## Vitis vinifera VIT_08s0007g07260 – Tubulin alpha chain

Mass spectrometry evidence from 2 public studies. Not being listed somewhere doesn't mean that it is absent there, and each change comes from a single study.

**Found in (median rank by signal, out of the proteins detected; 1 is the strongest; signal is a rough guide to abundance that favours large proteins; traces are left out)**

- berry mesocarp — #500 of 1400 (1 study)
- young leaf — #850 of 2400 (1 study)
- young leaf (Vitis vinifera with Grapevine red blotch virus) — #1200 of 2400 (1 study)
- leaf (Vitis vinifera with Grapevine red blotch virus) — #1600 of 3000 (1 study)
- leaf — #1600 of 2900 (1 study)
- leaf petiole (Vitis vinifera with Grapevine red blotch virus) — #1900 of 4000 (1 study)
- leaf petiole — #1900 of 3900 (1 study)

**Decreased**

- berry mesocarp of Niagara Rosada grapevine; veraison vs pre-veraison: quantified only in Pre-veraison (n=3)
- berry mesocarp of Niagara Rosada grapevine; post-veraison vs pre-veraison: quantified only in Pre-veraison (n=3)